**RHTO_06769 – Sulfite reductase (NADPH) flavoprotein alpha-component, Rhodotorula toruloides**

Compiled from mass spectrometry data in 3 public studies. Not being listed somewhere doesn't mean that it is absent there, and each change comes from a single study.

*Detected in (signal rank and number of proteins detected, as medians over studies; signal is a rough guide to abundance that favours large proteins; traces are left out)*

* cultured cells — rank 880 of 2800 (3 studies, 340 to 1600)

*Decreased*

* xylose vs glucose as sole carbon source, in Rhodotorula toruloides CBS 14 cells grown in batch bioreactor cultures under nitrogen limitation: 1.5× (n=3)
* 120 h stationary phase vs 48 h exponential phase, in Rhodotorula toruloides cells grown on xylose in batch bioreactors: 4× (n=3)
* adapted strain with 20 mmol/L H2O2 (171 h) vs parental strain without H2O2 (168 h), both in late stationary phase, in Rhodotorula toruloides cells grown on xylose in batch bioreactors: 2.1× (n=3)